Degenerin-like protein unc-105 (unc-105), Caenorhabditis elegans

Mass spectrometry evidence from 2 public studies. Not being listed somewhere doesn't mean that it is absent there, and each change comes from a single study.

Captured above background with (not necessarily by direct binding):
- SUTU-7::TurboID pull-down vs rab-3 promoter TurboID control pull-down [streptavidin pull-downs from whole-worm lysates of Caenorhabditis elegans]: quantified only in SUTU-7 TurboID (n=3)
- SUTU-7::TurboID pull-down vs SEC-61.B TurboID control [streptavidin pull-downs of biotinylated proteins from whole L4/young adult Caenorhabditis elegans MP3 strain]: 6.4× (n=3)
- SUTU-7::TurboID pull-down in maco-1 mutant vs SEC-61.B TurboID control [streptavidin pull-downs of biotinylated proteins from whole L4/young adult Caenorhabditis elegans MP3 strain]: 3.9× (n=3)